Title: EGM_02649 Sulfurtransferase in Macaca fascicularis

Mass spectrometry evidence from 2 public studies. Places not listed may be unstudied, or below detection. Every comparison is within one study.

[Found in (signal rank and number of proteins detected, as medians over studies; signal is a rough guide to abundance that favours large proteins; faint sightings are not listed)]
  liver	#120 of 4300 (1 study)
  spinal cord	#280 of 5200 (1 study)
  cerebral cortex	#1100 of 5300 (1 study)